## Cxcl15 (C-X-C motif chemokine 15) in Mus musculus

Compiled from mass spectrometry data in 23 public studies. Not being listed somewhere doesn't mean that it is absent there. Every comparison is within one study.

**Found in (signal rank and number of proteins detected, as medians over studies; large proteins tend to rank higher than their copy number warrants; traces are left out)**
- bronchoalveolar lavage fluid  rank 60 of 690 (4 studies, 38 to 360)
- type II pneumocytes  rank 440 of 1600 (1 study)
- lung  rank 1700 of 5700 (14 studies, middle half 1400 to 2300)
- lung tumor  rank 2300 of 5500 (1 study)

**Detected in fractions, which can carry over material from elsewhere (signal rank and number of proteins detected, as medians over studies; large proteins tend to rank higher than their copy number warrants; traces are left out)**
- lung, nuclear extract  rank 1800 of 7400 (1 study)

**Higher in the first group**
- secreted proteins in concentrated culture supernatant of mouse 9091 pancreatic cancer cells | trametinib plus nintedanib (3 days) vs untreated | quantified only in 9091 day 3 (n=3)
- secreted proteins in concentrated culture supernatant of mouse 9091 pancreatic cancer cells | trametinib plus nintedanib (7 days) vs untreated | quantified only in 9091 day 7 (n=3)

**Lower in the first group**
- bronchoalveolar lavage fluid of mice | LPS (48 h) vs unchallenged, mannose receptor knockout mice | 2.3×

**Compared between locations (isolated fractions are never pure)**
- Mus musculus nuclear extract | lung vs liver, ZT7 | quantified only in Lung ZT7 (n=3)
- Mus musculus nuclear extract | lung vs liver, ZT10 | quantified only in Lung ZT10 (n=3)